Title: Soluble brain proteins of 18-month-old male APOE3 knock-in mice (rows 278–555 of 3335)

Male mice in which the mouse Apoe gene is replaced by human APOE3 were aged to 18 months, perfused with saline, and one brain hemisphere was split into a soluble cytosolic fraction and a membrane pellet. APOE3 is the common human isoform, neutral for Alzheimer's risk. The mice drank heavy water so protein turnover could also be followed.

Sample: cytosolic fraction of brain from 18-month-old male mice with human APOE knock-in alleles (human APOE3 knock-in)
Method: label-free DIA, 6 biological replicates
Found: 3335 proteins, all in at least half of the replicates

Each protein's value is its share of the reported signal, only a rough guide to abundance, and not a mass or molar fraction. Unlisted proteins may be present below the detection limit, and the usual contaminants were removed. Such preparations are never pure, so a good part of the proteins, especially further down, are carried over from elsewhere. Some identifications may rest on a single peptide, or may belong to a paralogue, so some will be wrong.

gene,accession,name,amount (%),seen in,known location
Hspa5,P20029,Endoplasmic reticulum chaperone BiP,0.052,6/6,endoplasmic reticulum and melanosome
Atp6v1c1,Q9Z1G3,V-type proton ATPase subunit C 1,0.052,6/6,cytoplasmic vesicle and secretory vesicle
Cpne6,Q9Z140,Copine-6,0.052,6/6,cytoplasm and cell membrane
Pafah1b1,P63005,Platelet-activating factor acetylhydrolase IB subunit beta,0.052,6/6,cytoplasm and cytoskeleton
Hapln2,Q9ESM3,Hyaluronan and proteoglycan link protein 2,0.052,6/6,secreted and extracellular space
Prdx3,P20108,"Thioredoxin-dependent peroxide reductase, mitochondrial",0.052,6/6,mitochondrion and cytoplasm
Acly,Q91V92,ATP-citrate synthase,0.052,6/6,cytoplasm and cytosol
Gpm6a,P35802,Neuronal membrane glycoprotein M6-a,0.051,6/6,cell membrane and cell projection
Rab37,Q9JKM7,Ras-related protein Rab-37,0.051,6/6,cytoplasmic vesicle and cell projection
Atp2b1,G5E829,Plasma membrane calcium-transporting ATPase 1,0.051,6/6,cell membrane and basolateral cell membrane
Psmb1,O09061,Proteasome subunit beta type-1,0.051,6/6,cytoplasm and nucleus
Psmb2,Q9R1P3,Proteasome subunit beta type-2,0.051,6/6,cytoplasm and nucleus
Epb41l3,Q9WV92,Band 4.1-like protein 3,0.051,6/6,cytoplasm and cytoskeleton
Rpl7,P14148,Large ribosomal subunit protein uL30,0.051,6/6,cytoplasm
Cadps,Q80TJ1,Calcium-dependent secretion activator 1,0.051,6/6,synapse and cytoplasmic vesicle
Mapk1,P63085,Mitogen-activated protein kinase 1,0.051,6/6,cytoplasm and cytoskeleton
Sptan1,P16546,"Spectrin alpha chain, non-erythrocytic 1",0.05,6/6,cytoplasm and cytoskeleton
Cct3,P80318,T-complex protein 1 subunit gamma,0.05,6/6,cytoplasm
Myo5a,Q99104,Unconventional myosin-Va,0.05,6/6,
Map1lc3b,Q9CQV6,Microtubule-associated protein 1 light chain 3 beta,0.05,6/6,cytoplasmic vesicle and autophagosome membrane
Esd,Q9R0P3,S-formylglutathione hydrolase,0.05,6/6,cytoplasm and cytoplasmic vesicle
Hprt1,P00493,Hypoxanthine-guanine phosphoribosyltransferase,0.05,6/6,cytoplasm
Epb41l1,Q9Z2H5,Band 4.1-like protein 1,0.05,6/6,cytoplasm and cytoskeleton
Map2k1,P31938,Dual specificity mitogen-activated protein kinase kinase 1,0.05,6/6,cytoplasm and cytoskeleton
Mal2,Q8BI08,Protein MAL2,0.049,6/6,cell membrane and apical cell membrane
Cap1,P40124,Adenylyl cyclase-associated protein 1,0.049,6/6,cell membrane
Septin3,Q9Z1S5,Neuronal-specific septin-3,0.049,6/6,cytoplasm and cytoskeleton
Pgp,Q8CHP8,Glycerol-3-phosphate phosphatase,0.049,6/6,
Ahcy,P50247,Adenosylhomocysteinase,0.049,6/6,cytoplasm and melanosome
Arf5,P84084,ADP-ribosylation factor 5,0.049,6/6,Golgi and cytoplasm
Suclg1,Q9WUM5,"Succinate--CoA ligase [ADP/GDP-forming] subunit alpha, mitochondrial",0.049,6/6,mitochondrion
Pcp4,P63054,Calmodulin regulator protein PCP4,0.048,6/6,
Aldh6a1,Q9EQ20,"Methylmalonate-semialdehyde/malonate-semialdehyde dehydrogenase [acylating], mitochondrial",0.048,6/6,mitochondrion
Csrp1,P97315,Cysteine and glycine-rich protein 1,0.048,6/6,nucleus
Vat1l,Q80TB8,Synaptic vesicle membrane protein VAT-1 homolog-like,0.048,6/6,
Rufy3,Q9D394,Protein RUFY3,0.048,6/6,cytoplasm and endomembrane system
Dctn2,Q99KJ8,Dynactin subunit 2,0.048,6/6,cytoplasm and cytoskeleton
Lap3,Q9CPY7,Cytosol aminopeptidase,0.048,6/6,cytoplasm
Fau,P62862,Ubiquitin-like FUBI-ribosomal protein eS30 fusion protein,0.048,6/6,nucleus and cytoplasm
Ywhah,P68510,14-3-3 protein eta,0.048,6/6,cytoplasm
Septin4,P28661,Septin-4,0.047,6/6,cytoplasm and cell projection
Ube2v2,Q9D2M8,Ubiquitin-conjugating enzyme E2 variant 2,0.047,6/6,
Septin6,Q9R1T4,Septin-6,0.047,6/6,cytoplasm and cytoskeleton
Rps3,P62908,Small ribosomal subunit protein uS3,0.047,6/6,cytoplasm and nucleus
Actr1b,Q8R5C5,Beta-centractin,0.047,6/6,cytoplasm and cytoskeleton
Rplp2,P99027,Large ribosomal subunit protein P2,0.047,6/6,
Vapa,Q9WV55,Vesicle-associated membrane protein-associated protein A,0.046,6/6,endoplasmic reticulum and cell membrane
Pcmt1,P23506,Protein-L-isoaspartate(D-aspartate) O-methyltransferase,0.046,6/6,cytoplasm and cytosol
Prkar2b,P31324,cAMP-dependent protein kinase type II-beta regulatory subunit,0.046,6/6,cytoplasm and cell membrane
Ppa1,Q9D819,Inorganic pyrophosphatase,0.046,6/6,cytoplasm
Pdhb,Q9D051,"Pyruvate dehydrogenase E1 component subunit beta, mitochondrial",0.046,6/6,mitochondrion
Rpl22,P67984,Large ribosomal subunit protein eL22,0.046,6/6,cytoplasm
Anxa6,P14824,Annexin A6,0.046,6/6,cytoplasm and melanosome
Cotl1,Q9CQI6,Coactosin-like protein,0.046,6/6,cytoplasm and cytoskeleton
Grhpr,Q91Z53,Glyoxylate reductase/hydroxypyruvate reductase,0.045,6/6,
S100b,P50114,Protein S100-B,0.045,6/6,cytoplasm and nucleus
Rps6,P62754,Small ribosomal subunit protein eS6,0.045,6/6,cytoplasm and nucleus
Oxct1,Q9D0K2,"Succinyl-CoA:3-ketoacid coenzyme A transferase 1, mitochondrial",0.045,6/6,mitochondrion
Ppp1r7,Q3UM45,Protein phosphatase 1 regulatory subunit 7,0.045,6/6,nucleus
Etfb,Q9DCW4,Electron transfer flavoprotein subunit beta,0.045,6/6,mitochondrion
Ddt,O35215,D-dopachrome decarboxylase,0.045,6/6,cytoplasm
Atp5f1b,P56480,"ATP synthase F(1) complex catalytic subunit beta, mitochondrial",0.045,6/6,mitochondrion
Atp6v0c,P63082,V-type proton ATPase 16 kDa proteolipid subunit c,0.045,6/6,cytoplasmic vesicle and clathrin-coated vesicle membrane
Psd,Q5DTT2,PH and SEC7 domain-containing protein 1,0.045,3/6,cell membrane and cell projection
Rpl4,Q9D8E6,Large ribosomal subunit protein uL4,0.045,6/6,cytoplasm
Actr3b,Q641P0,Actin-related protein 3B,0.045,6/6,cytoplasm and cytoskeleton
Pgm2l1,Q8CAA7,"Glucose 1,6-bisphosphate synthase",0.044,6/6,cytoplasm and cytosol
Rpl14,Q9CR57,Large ribosomal subunit protein eL14,0.044,6/6,cytoplasm
Vps35,Q9EQH3,Vacuolar protein sorting-associated protein 35,0.044,6/6,cytoplasm and membrane
Cct6a,P80317,T-complex protein 1 subunit zeta,0.044,6/6,cytoplasm
Rab7a,P51150,Ras-related protein Rab-7a,0.044,6/6,cytoplasmic vesicle and phagosome membrane
Ap1b1,O35643,AP-1 complex subunit beta-1,0.044,6/6,cytoplasmic vesicle and clathrin-coated vesicle membrane
Pdia3,P27773,Protein disulfide-isomerase A3,0.044,6/6,endoplasmic reticulum and melanosome
Ube2l3,P68037,Ubiquitin-conjugating enzyme E2 L3,0.044,6/6,nucleus and cytoplasm
Psma7,Q9Z2U0,Proteasome subunit alpha type-7,0.044,6/6,cytoplasm and nucleus
Phf24,Q80TL4,PHD finger protein 24,0.044,6/6,
Ola1,Q9CZ30,Obg-like ATPase 1,0.044,6/6,cytoplasm and nucleus
Rpl18,P35980,Large ribosomal subunit protein eL18,0.044,6/6,cytoplasm and cytosol
Dpysl5,Q9EQF6,Dihydropyrimidinase-related protein 5,0.044,6/6,cytoplasm
Gpd1l,Q3ULJ0,Glycerol-3-phosphate dehydrogenase 1-like protein,0.044,6/6,cytoplasm
Rab2a,P53994,Ras-related protein Rab-2A,0.044,6/6,endoplasmic reticulum and melanosome
Ipo5,Q8BKC5,Importin-5,0.043,6/6,cytoplasm and nucleus
Sars1,P26638,"Serine--tRNA ligase, cytoplasmic",0.043,6/6,cytoplasm and nucleus
Aak1,Q3UHJ0,AP2-associated protein kinase 1,0.043,6/6,cell membrane and membrane
Rap1gds1,E9Q912,Rap1 GTPase-GDP dissociation stimulator 1,0.043,6/6,cytoplasm and cytosol
Hspa9,P38647,"Stress-70 protein, mitochondrial",0.043,6/6,mitochondrion and nucleus
Pcbp1,P60335,Poly(rC)-binding protein 1,0.043,6/6,nucleus and cytoplasm
Ppp5c,Q60676,Serine/threonine-protein phosphatase 5,0.042,6/6,nucleus and cytoplasm
Etfa,Q99LC5,"Electron transfer flavoprotein subunit alpha, mitochondrial",0.042,6/6,mitochondrion
Dlst,Q9D2G2,"Dihydrolipoyllysine-residue succinyltransferase component of 2-oxoglutarate dehydrogenase complex, mitochondrial",0.042,6/6,mitochondrion and nucleus
Actr1a,P61164,Alpha-centractin,0.042,6/6,cytoplasm and cytoskeleton
Ap2s1,P62743,AP-2 complex subunit sigma,0.042,6/6,cell membrane and membrane
Akr1a1,Q9JII6,Aldo-keto reductase family 1 member A1,0.042,6/6,cytoplasm and cytosol
Pafah1b3,Q61205,Platelet-activating factor acetylhydrolase IB subunit alpha1,0.042,6/6,cytoplasm
Dpp10,Q6NXK7,Inactive dipeptidyl peptidase 10,0.041,6/6,cell membrane
Dnm2,P39054,Dynamin-2,0.041,6/6,cytoplasm and cytoskeleton
Appl1,Q8K3H0,DCC-interacting protein 13-alpha,0.041,6/6,early endosome membrane and nucleus
Dstn,Q9R0P5,Destrin,0.041,6/6,
Hadh,Q61425,"Hydroxyacyl-coenzyme A dehydrogenase, mitochondrial",0.041,6/6,mitochondrion and nucleus
Idh2,P54071,"Isocitrate dehydrogenase [NADP], mitochondrial",0.041,6/6,mitochondrion
Cyfip2,Q5SQX6,Cytoplasmic FMR1-interacting protein 2,0.041,6/6,cytoplasm and nucleus
Tst,P52196,Thiosulfate sulfurtransferase,0.041,6/6,mitochondrion
Atp2b2,Q9R0K7,Plasma membrane calcium-transporting ATPase 2,0.041,6/6,cell membrane and apical cell membrane
Cct8,P42932,T-complex protein 1 subunit theta,0.041,6/6,cytoplasm and cytoskeleton
Gnai2,P08752,Guanine nucleotide-binding protein G(i) subunit alpha-2,0.04,6/6,cytoplasm and cytoskeleton
Arrb1,Q8BWG8,Beta-arrestin-1,0.04,6/6,cytoplasm and nucleus
Blmh,Q8R016,Bleomycin hydrolase,0.04,6/6,cytoplasm and cytoplasmic granule
Ogdh,Q60597,2-oxoglutarate dehydrogenase complex component E1,0.04,6/6,mitochondrion and nucleus
Tubb2b,Q9CWF2,Tubulin beta-2B chain,0.04,6/6,cytoplasm and cytoskeleton
Prepl,Q8C167,Prolyl endopeptidase-like,0.04,6/6,cytoplasm and cytosol
Tollip,Q9QZ06,Toll-interacting protein,0.04,6/6,cytoplasm and endosome
Acat1,Q8QZT1,"Acetyl-CoA acetyltransferase, mitochondrial",0.04,6/6,mitochondrion
Sptbn1,Q62261,"Spectrin beta chain, non-erythrocytic 1",0.04,6/6,cytoplasm and cytoskeleton
Nme2,Q01768,Nucleoside diphosphate kinase B,0.04,6/6,cytoplasm and cell projection
Psma4,Q9R1P0,Proteasome subunit alpha type-4,0.04,6/6,cytoplasm and nucleus
Ahcyl1,Q80SW1,S-adenosylhomocysteine hydrolase-like protein 1,0.04,6/6,endoplasmic reticulum and cytoplasm
Nt5c,Q9JM14,"5'(3')-deoxyribonucleotidase, cytosolic type",0.04,6/6,cytoplasm
Pgm1,Q9D0F9,Phosphoglucomutase-1,0.04,6/6,cytoplasm
Vdac1,Q60932,Non-selective voltage-gated ion channel VDAC1,0.039,6/6,mitochondrion and cell membrane
Prkcg,P63318,Protein kinase C gamma type,0.039,6/6,cytoplasm and perinuclear region
Slc12a5,Q91V14,Solute carrier family 12 member 5,0.039,6/6,cell membrane and cell projection
Snap47,Q8R570,Synaptosomal-associated protein 47,0.039,6/6,endomembrane system and cytoplasm
Rpl11,Q9CXW4,Large ribosomal subunit protein uL5,0.039,6/6,nucleus and nucleolus
Ptms,Q9D0J8,Parathymosin,0.039,6/6,
Fabp7,P51880,"Fatty acid-binding protein, brain",0.039,6/6,cytoplasm
Rab14,Q91V41,Ras-related protein Rab-14,0.039,6/6,recycling endosome and early endosome membrane
Pitpna,P53810,Phosphatidylinositol transfer protein alpha isoform,0.038,6/6,cytoplasm and nucleus
Rpl12,P35979,Large ribosomal subunit protein uL11,0.038,6/6,cytoplasm
Fth1,P09528,Ferritin heavy chain,0.038,6/6,cytoplasm and cytoplasmic vesicle
St13,Q99L47,Hsc70-interacting protein,0.038,6/6,cytoplasm
Anp32a,O35381,Acidic leucine-rich nuclear phosphoprotein 32 family member A,0.038,6/6,nucleus and cytoplasm
Psma1,Q9R1P4,Proteasome subunit alpha type-1,0.038,6/6,cytoplasm and nucleus
Dnajc6,Q80TZ3,Auxilin,0.038,6/6,cytoplasmic vesicle and clathrin-coated vesicle
Eef1b,O70251,Elongation factor 1-beta,0.038,6/6,
Txnl1,Q8CDN6,Thioredoxin-like protein 1,0.038,6/6,cytoplasm and nucleus
Ube2v1,Q9CZY3,Ubiquitin-conjugating enzyme E2 variant 1,0.037,6/6,nucleus
Oxr1,Q4KMM3,Oxidation resistance protein 1,0.037,6/6,mitochondrion and nucleus
Pc,Q05920,"Pyruvate carboxylase, mitochondrial",0.037,6/6,mitochondrion
Fasn,P19096,Fatty acid synthase,0.037,6/6,cytoplasm and melanosome
Rack1,P68040,Small ribosomal subunit protein RACK1,0.037,6/6,cell membrane and cytoplasm
Pacsin1,Q61644,Protein kinase C and casein kinase substrate in neurons protein 1,0.037,6/6,cytoplasm and cell projection
Cndp2,Q9D1A2,Cytosolic non-specific dipeptidase,0.037,6/6,cytoplasm
Mapre3,Q6PER3,Microtubule-associated protein RP/EB family member 3,0.037,6/6,cytoplasm and cytoskeleton
Idh1,O88844,Isocitrate dehydrogenase [NADP] cytoplasmic,0.037,6/6,cytoplasm and cytosol
Mtpn,P62774,Myotrophin,0.037,6/6,cytoplasm and nucleus
H4c1,P62806,Histone H4,0.037,6/6,nucleus and chromosome
Scrn1,Q9CZC8,Secernin-1,0.037,6/6,cytoplasm
Cct4,P80315,T-complex protein 1 subunit delta,0.037,6/6,cytoplasm and melanosome
Ncan,P55066,Neurocan core protein,0.037,6/6,secreted
Gatd3,Q9D172,"Glutamine amidotransferase-like class 1 domain-containing protein 3, mitochondrial",0.037,6/6,mitochondrion
Selenbp1,P17563,Methanethiol oxidase,0.037,6/6,nucleus and cytoplasm
Pdia6,Q922R8,Protein disulfide-isomerase A6,0.037,6/6,endoplasmic reticulum and cell membrane
Hsph1,Q61699,Heat shock protein 105 kDa,0.037,6/6,cytoplasm and nucleus
Camkv,Q3UHL1,CaM kinase-like vesicle-associated protein,0.037,6/6,cell membrane and cytoplasmic vesicle membrane
Camk2b,P28652,Calcium/calmodulin-dependent protein kinase type II subunit beta,0.036,6/6,cytoplasm and cytoskeleton
Atp6v1d,P57746,V-type proton ATPase subunit D,0.036,6/6,membrane and cytoplasmic vesicle
Cd47,Q61735,Leukocyte surface antigen CD47,0.036,6/6,cell membrane
Ube2d2b,Q6ZWY6,Ubiquitin-conjugating enzyme E2 D2B,0.036,6/6,
Map1lc3a,Q91VR7,Microtubule-associated protein 1 light chain 3 alpha,0.036,6/6,endomembrane system and cytoplasmic vesicle
Aldh5a1,Q8BWF0,"Succinate-semialdehyde dehydrogenase, mitochondrial",0.036,6/6,mitochondrion
Dlat,Q8BMF4,"Dihydrolipoyllysine-residue acetyltransferase component of pyruvate dehydrogenase complex, mitochondrial",0.036,6/6,mitochondrion
Slc3a2,P10852,Amino acid transporter heavy chain SLC3A2,0.036,6/6,apical cell membrane and cell membrane
Coro1a,O89053,Coronin-1A,0.036,6/6,cytoplasm and cytoskeleton
Acaa2,Q8BWT1,"3-ketoacyl-CoA thiolase, mitochondrial",0.036,6/6,mitochondrion
Brsk2,Q69Z98,Serine/threonine-protein kinase BRSK2,0.036,6/6,cytoplasm and cytoskeleton
Kpnb1,P70168,Importin subunit beta-1,0.035,6/6,cytoplasm and nucleus
Ctsd,P18242,Cathepsin D,0.035,6/6,lysosome and melanosome
Nudt3,Q9JI46,Diphosphoinositol polyphosphate phosphohydrolase 1,0.035,6/6,cytoplasm and nucleus
Tcp1,P11983,T-complex protein 1 subunit alpha,0.035,6/6,cytoplasm and cytosol
Cct5,P80316,T-complex protein 1 subunit epsilon,0.035,6/6,cytoplasm and cytoskeleton
Hdhd2,Q3UGR5,Haloacid dehalogenase-like hydrolase domain-containing protein 2,0.035,6/6,
Rpl36,P47964,Large ribosomal subunit protein eL36,0.035,6/6,cytoplasm and cytosol
Lxn,P70202,Latexin,0.035,6/6,cytoplasm
Gsto1,O09131,Glutathione S-transferase omega-1,0.035,6/6,cytoplasm and cytosol
Ganab,Q8BHN3,Neutral alpha-glucosidase AB,0.035,6/6,endoplasmic reticulum and Golgi
Mapk10,Q61831,Mitogen-activated protein kinase 10,0.035,6/6,cytoplasm and membrane
Hnrnpu,Q8VEK3,Heterogeneous nuclear ribonucleoprotein U,0.035,6/6,nucleus and chromosome
Rab3d,P35276,Ras-related protein Rab-3D,0.034,6/6,cell membrane
Aldh2,P47738,"Aldehyde dehydrogenase, mitochondrial",0.034,6/6,mitochondrion
Txnrd1,Q9JMH6,"Thioredoxin reductase 1, cytoplasmic",0.034,6/6,cytoplasm
Sar1a,P36536,Small COPII coat GTPase SAR1A,0.034,6/6,endoplasmic reticulum and Golgi
Ppp1r1b,Q60829,Protein phosphatase 1 regulatory subunit 1B,0.034,6/6,cytoplasm
Psma6,Q9QUM9,Proteasome subunit alpha type-6,0.034,6/6,cytoplasm and nucleus
Uggt1,Q6P5E4,UDP-glucose:glycoprotein glucosyltransferase 1,0.034,6/6,endoplasmic reticulum
Psmc1,P62192,26S proteasome regulatory subunit 4,0.033,6/6,cytoplasm and nucleus
Pde1b,Q01065,"Dual specificity calcium/calmodulin-dependent 3',5'-cyclic nucleotide phosphodiesterase 1B",0.033,6/6,cytoplasm and cytosol
Tom1l2,Q5SRX1,TOM1-like protein 2,0.033,6/6,
Tpm3,P21107,Tropomyosin alpha-3 chain,0.033,6/6,cytoplasm and cytoskeleton
Ppp1cb,P62141,Serine/threonine-protein phosphatase PP1-beta catalytic subunit,0.033,6/6,cytoplasm and nucleus
Plpp3,Q99JY8,Phospholipid phosphatase 3,0.033,6/6,cell membrane and basolateral cell membrane
Tubb1,A2AQ07,Tubulin beta-1 chain,0.033,6/6,cytoplasm and cytoskeleton
Gad1,P48318,Glutamate decarboxylase 1,0.033,6/6,
Apmap,Q9D7N9,Adipocyte plasma membrane-associated protein,0.033,6/6,membrane
Eef1d,P57776,Elongation factor 1-delta,0.033,6/6,nucleus
Slc4a4,O88343,Electrogenic sodium bicarbonate cotransporter 1,0.033,6/6,basolateral cell membrane and cell membrane
Rpl31,P62900,Large ribosomal subunit protein eL31,0.033,6/6,cytoplasm
Psmb6,Q60692,Proteasome subunit beta type-6,0.032,6/6,cytoplasm and nucleus
Dusp3,Q9D7X3,Dual specificity protein phosphatase 3,0.032,6/6,nucleus and cytoplasm
Gsta4,P24472,Glutathione S-transferase A4,0.032,6/6,cytoplasm
Ntm,Q99PJ0,Neurotrimin,0.032,6/6,cell membrane
Eif5a,P63242,Eukaryotic translation initiation factor 5A-1,0.032,6/6,cytoplasm and nucleus
Get3,O54984,ATPase GET3,0.032,6/6,cytoplasm and endoplasmic reticulum
Rps15a,P62245,Small ribosomal subunit protein uS8,0.032,6/6,cytoplasm and nucleus
Fech,P22315,"Ferrochelatase, mitochondrial",0.032,6/6,mitochondrion
Cdk5,P49615,Cyclin-dependent kinase 5,0.032,6/6,nucleus and cytoplasm
Lgalsl,Q8VED9,Galectin-related protein,0.032,6/6,
Tln2,Q71LX4,Talin-2,0.032,6/6,cytoplasm and cell junction
Taldo1,Q93092,Transaldolase,0.032,6/6,nucleus and cytoplasm
Ptpa,P58389,Serine/threonine-protein phosphatase 2A activator,0.032,6/6,cytoplasm and nucleus
Ppp3cc,P48455,Serine/threonine-protein phosphatase 2B catalytic subunit gamma isoform,0.031,6/6,mitochondrion
Hagh,Q99KB8,"Hydroxyacylglutathione hydrolase, mitochondrial",0.031,6/6,mitochondrion and cytoplasm
Cadm3,Q99N28,Cell adhesion molecule 3,0.031,6/6,cell membrane and cell junction
Lsamp,Q8BLK3,Limbic system-associated membrane protein,0.031,6/6,cell membrane
Glrx,Q9QUH0,Glutaredoxin-1,0.031,6/6,cytoplasm
Ppp3r1,Q63810,Calcineurin subunit B type 1,0.031,6/6,cytoplasm and cytosol
Rps13,P62301,Small ribosomal subunit protein uS15,0.031,6/6,cytoplasm and nucleus
Npm1,Q61937,Nucleophosmin,0.031,6/6,nucleus and nucleolus
Slc17a7,Q3TXX4,Vesicular glutamate transporter 1,0.031,6/6,cytoplasmic vesicle and secretory vesicle
Ppp2ca,P63330,Serine/threonine-protein phosphatase 2A catalytic subunit alpha isoform,0.031,3/6,cytoplasm and nucleus
Arpc5,Q9CPW4,Actin-related protein 2/3 complex subunit 5,0.031,6/6,cytoplasm and cytoskeleton
Glod4,Q9CPV4,Glyoxalase domain-containing protein 4,0.031,6/6,mitochondrion
Pfkl,P12382,"ATP-dependent 6-phosphofructokinase, liver type",0.031,6/6,cytoplasm
Mpp2,Q9WV34,MAGUK p55 subfamily member 2,0.031,6/6,cell projection and dendrite
Rplp0,P14869,Large ribosomal subunit protein uL10,0.03,6/6,nucleus and cytoplasm
Spr,Q64105,Sepiapterin reductase,0.03,6/6,cytoplasm
Nmral1,Q8K2T1,NmrA-like family domain-containing protein 1,0.03,6/6,cytoplasm and perinuclear region
Srm,Q64674,Spermidine synthase,0.03,6/6,
Mtco2,P00405,Cytochrome c oxidase subunit 2,0.03,6/6,mitochondrion
Rpl27,P61358,Large ribosomal subunit protein eL27,0.03,6/6,cytoplasm and cytosol
Aldh7a1,Q9DBF1,Alpha-aminoadipic semialdehyde dehydrogenase,0.03,6/6,cytoplasm and cytosol
Nampt,Q99KQ4,Nicotinamide phosphoribosyltransferase,0.03,6/6,nucleus and cytoplasm
Hpcal1,P62748,Hippocalcin-like protein 1,0.03,6/6,membrane
Sucla2,Q9Z2I9,"Succinate--CoA ligase [ADP-forming] subunit beta, mitochondrial",0.03,6/6,mitochondrion
Eif4h,Q9WUK2,Eukaryotic translation initiation factor 4H,0.03,6/6,cytoplasm and perinuclear region
Gsr,P47791,"Glutathione reductase, mitochondrial",0.03,6/6,mitochondrion and cytoplasm
Aldh1a1,P24549,Aldehyde dehydrogenase 1A1,0.03,6/6,cytoplasm and cytosol
Rpl10,Q6ZWV3,Large ribosomal subunit protein uL16,0.03,6/6,cytoplasm
Slc25a4,P48962,ADP/ATP translocase 1,0.03,6/6,mitochondrion and membrane
Aars1,Q8BGQ7,"Alanine--tRNA ligase, cytoplasmic",0.029,6/6,cytoplasm and nucleus
Apex1,P28352,DNA repair nuclease/redox regulator APEX1,0.029,6/6,nucleus and nucleolus
Acot9,Q9R0X4,"Acyl-coenzyme A thioesterase 9, mitochondrial",0.029,6/6,mitochondrion
Cct2,P80314,T-complex protein 1 subunit beta,0.029,6/6,cytoplasm
Cyria,Q8BHZ0,CYFIP-related Rac1 interactor A,0.029,6/6,membrane
Sh3glb2,Q8R3V5,Endophilin-B2,0.029,6/6,cytoplasm
Pygl,Q9ET01,"Glycogen phosphorylase, liver form",0.029,6/6,cytoplasm and cytosol
Sv2a,Q9JIS5,Synaptic vesicle glycoprotein 2A,0.029,6/6,presynapse and cytoplasmic vesicle
Dync1li1,Q8R1Q8,Cytoplasmic dynein 1 light intermediate chain 1,0.029,6/6,cytoplasm and chromosome
Acadl,P51174,"Long-chain specific acyl-CoA dehydrogenase, mitochondrial",0.029,6/6,mitochondrion
Usp14,Q9JMA1,Ubiquitin carboxyl-terminal hydrolase 14,0.029,6/6,cytoplasm and cell membrane
Dync1i1,O88485,Cytoplasmic dynein 1 intermediate chain 1,0.029,6/6,cytoplasm and chromosome
Ap1m1,P35585,AP-1 complex subunit mu-1,0.029,6/6,Golgi and cytoplasmic vesicle
Ubqln1,Q8R317,Ubiquilin-1,0.029,6/6,nucleus and cytoplasm
Gars1,Q9CZD3,Glycine--tRNA ligase,0.029,6/6,cytoplasm and mitochondrion
Nisch,Q80TM9,Nischarin,0.029,6/6,cell membrane and cytoplasm
Dars1,Q922B2,"Aspartate--tRNA ligase, cytoplasmic",0.029,6/6,cytoplasm
Atp2a2,O55143,Sarcoplasmic/endoplasmic reticulum calcium ATPase 2,0.029,6/6,endoplasmic reticulum and sarcoplasmic reticulum membrane
Rps8,P62242,Small ribosomal subunit protein eS8,0.028,6/6,cytoplasm and membrane
Gpm6b,P35803,Neuronal membrane glycoprotein M6-b,0.028,6/6,membrane and cell membrane
Nsfl1c,Q9CZ44,NSFL1 cofactor p47,0.028,6/6,nucleus and Golgi
Ncald,Q91X97,Neurocalcin-delta,0.028,6/6,
Canx,P35564,Calnexin,0.028,6/6,endoplasmic reticulum and mitochondrion
Tuba8,Q9JJZ2,Tubulin alpha-8 chain,0.028,6/6,cytoplasm and cytoskeleton
Ppp1ca,P62137,Serine/threonine-protein phosphatase PP1-alpha catalytic subunit,0.028,6/6,cytoplasm and nucleus
Coro1c,Q9WUM4,Coronin-1C,0.028,6/6,cell membrane and cell projection
Psmb3,Q9R1P1,Proteasome subunit beta type-3,0.028,6/6,cytoplasm and nucleus
Snx12,O70493,Sorting nexin-12,0.028,6/6,membrane
Mapk3,Q63844,Mitogen-activated protein kinase 3,0.028,6/6,cytoplasm and nucleus
Dmxl2,Q8BPN8,DmX-like protein 2,0.028,6/6,cytoplasmic vesicle and secretory vesicle
Pcyox1,Q9CQF9,Prenylcysteine oxidase 1,0.028,6/6,lysosome
Ezr,P26040,Ezrin,0.028,6/6,apical cell membrane and cell projection
Ca8,P28651,Carbonic anhydrase-related protein,0.028,6/6,
Sirpa,P97797,Tyrosine-protein phosphatase non-receptor type substrate 1,0.028,6/6,membrane
Ppid,Q9CR16,Peptidyl-prolyl cis-trans isomerase D,0.028,6/6,cytoplasm and nucleus
Arl2,Q9D0J4,ADP-ribosylation factor-like protein 2,0.028,6/6,mitochondrion and cytoplasm
Cadps2,Q8BYR5,Calcium-dependent secretion activator 2,0.028,6/6,cytoplasmic vesicle membrane and synapse
Anxa3,O35639,Annexin A3,0.028,6/6,
Cct7,P80313,T-complex protein 1 subunit eta,0.028,6/6,cytoplasm
Aspa,Q8R3P0,Aspartoacylase,0.028,6/6,cytoplasm and nucleus